## Lys-Asp

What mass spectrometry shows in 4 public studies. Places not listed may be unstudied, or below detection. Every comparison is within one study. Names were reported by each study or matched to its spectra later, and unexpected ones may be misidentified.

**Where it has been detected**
- intestinal lumen (Homo sapiens); 1 study
- stool (Homo sapiens); 1 study
- A549 cells (Homo sapiens); 1 study
- A549 cells (Homo sapiens with Rickettsia parkeri); 1 study
- urine (Homo sapiens); 1 study
- feces (Mus musculus); 1 study